## Small molecules in raw iceberg lettuce (Lactuca sativa)

Iceberg lettuce heads from grocery stores were rinsed, and the edible leaves were cut, freeze-dried and powdered. The powder was analysed by reverse-phase liquid chromatography–mass spectrometry in negative ion mode, which detects organic acids, phenolic acids, fatty acids and similar compounds well.

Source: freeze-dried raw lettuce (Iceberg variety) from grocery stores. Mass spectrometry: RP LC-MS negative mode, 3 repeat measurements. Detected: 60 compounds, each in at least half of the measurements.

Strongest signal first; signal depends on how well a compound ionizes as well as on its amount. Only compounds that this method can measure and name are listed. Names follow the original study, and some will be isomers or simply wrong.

1. Citric acid
2. Aconitic acid
3. Pyruvic acid
4. Pyroglutamic acid
5. Raffinose
6. Histidine
7. 3-Hydroxydecanoic acid
8. Pantothenic acid
9. Linoleic acid
10. Gentisic acid 5-glucoside
11. Syringin
12. Coumaroylquinic acid
13. FA 14:2 (tentative)
14. Digalactosylglycerol (tentative)
15. FA 7:0
16. FA 12:2 (tentative)
17. FA 8:0: seen in 2 of 3
18. Butyric acid or Isobutyric acid
19. cis-Urocanic acid
20. FA 10:1 (tentative)
21. Galactosylglycerol
22. FA 6:0: seen in 2 of 3
23. FA 18:3
24. 3-Hydroxyoctanoic acid
25. Phosphoethanolamine
26. Glycerol
27. 2-Methylcitric acid or Homocitric acid
28. N-Acetylmethionine
29. 4-Hydroxycinnamic acid
30. Methyl glucopyranoside
31. 2-Aminoadipic acid
32. Xanthosine
33. 4-Hydroxybenzoic acid
34. LPG 16:0 (tentative)
35. Thymine
36. 4-Hydroxyphenyllactic acid
37. 3-Hydroxyhexanoic acid
38. FA 20:2
39. N6-Acetyllysine
40. Ethyl beta-glucopyranoside
41. Jasmonic acid
42. Pantoic acid
43. FA 22:1
44. N-Acetylisoleucine
45. Abscisic acid
46. LPA 18:2 (tentative): seen in 2 of 3
47. FA 16:2: seen in 2 of 3
48. 5,6-Dihydrouridine
49. N-Acetylphenylalanine
50. 2-Hydroxynervonic acid (tentative)
51. S-Adenosylhomocysteine
52. N-Acetylleucine
53. Sinapic acid
54. O-Sulfotyrosine
55. N-Acetylvaline
56. 2-Hydroxy-3-methylvaleric acid
57. 3-(3-Amino-3-carboxypropyl)uridine (tentative)
58. FMN
59. 1-Carboxyethylvaline
60. N6-Carbamoylthreonyladenosine

Organic acids led by citric acid dominate, alongside the sugar raffinose and hydroxycinnamate conjugates such as coumaroylquinic acid. Galactosylglycerols and polyunsaturated fatty acids such as FA 18:3 are consistent with breakdown products of the galactolipids that make up chloroplast membranes in leaves.